Putative RNA-binding protein YbcJ (ybcJ) in Escherichia coli [P0AAS7]

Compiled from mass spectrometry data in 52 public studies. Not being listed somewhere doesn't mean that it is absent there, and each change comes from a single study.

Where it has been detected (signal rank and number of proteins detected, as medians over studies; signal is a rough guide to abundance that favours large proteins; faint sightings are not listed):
• cultured cells (Escherichia coli with Escherichia virus T7) — #580 of 2700 (1 study)
• cultured cells (Escherichia coli with Escherichia phage hildybeyeler) — #660 of 2400 (1 study)
• biofilm — #790 of 2100 (2 studies, 740 to 840)
• cultured cells — #840 of 1800 (44 studies, middle half 720 to 980)
• cultured cells (Escherichia coli with Eggerthella lenta) — #830 of 1300 (1 study)

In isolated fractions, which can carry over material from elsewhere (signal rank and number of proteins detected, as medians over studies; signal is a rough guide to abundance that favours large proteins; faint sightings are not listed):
• cultured cells, ribosomes — #200 of 660 (1 study)
• cultured cells, soluble fraction — #620 of 2100 (1 study)

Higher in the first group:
• 90 min outgrowth vs stationary phase (0 min), in Escherichia coli K-12 cells growing in LB: 2.9x (n=2)
• nitroxoline-resistant mutant M10 vs wild type, in Escherichia coli ATCC 25922 grown to early stationary phase in Mueller-Hinton broth: 1.6x (n=4)
• 0.5 mM IPTG vs no IPTG, phaB plasmid, in engineered E. coli strain MX203 cultures: 4.2x (n=3)

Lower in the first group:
• human serum vs RPMI medium, 2 h, in Escherichia coli clinical strain B36 cells: 2.8x (n=6)
• human serum vs RPMI medium, 2 h, in Escherichia coli clinical strain MS14384 cells: 2.9x (n=6)

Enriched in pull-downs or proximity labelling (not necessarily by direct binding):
• Resc4 pull-down vs column without bait, in soluble lysate of Escherichia coli on Ni-NTA columns: quantified only in Resc4 bait (n=2)